**Mgat3 – Beta-1,4-mannosyl-glycoprotein 4-beta-N-acetylglucosaminyltransferase in Rattus norvegicus [Q02527]**

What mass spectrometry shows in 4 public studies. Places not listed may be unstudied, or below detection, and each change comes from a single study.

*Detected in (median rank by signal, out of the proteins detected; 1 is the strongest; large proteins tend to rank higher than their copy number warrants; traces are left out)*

- kidney: rank 4300 of 7600 (2 studies, 4000 to 4700)
- kidney tubules: rank 3800 of 5900 (1 study)
- neurointermediate lobe of pituitary: rank 4700 of 7000 (1 study)